# Gtf2f1 Transcription initiation factor IIF subunit alpha, Cricetulus griseus

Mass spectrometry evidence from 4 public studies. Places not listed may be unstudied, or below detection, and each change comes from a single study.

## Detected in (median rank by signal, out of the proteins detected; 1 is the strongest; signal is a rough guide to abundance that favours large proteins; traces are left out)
- CHO-K1 cells  no. 1100 of 4400 (3 studies, 1000 to 1700)
- CHO-K1GS cells  no. 1700 of 4700 (1 study)

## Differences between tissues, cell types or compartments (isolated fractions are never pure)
- small extracellular vesicles vs soluble host cell protein, late death phase, in Cricetulus griseus CHO-K1 cells: quantified only in HCP late death (n=2)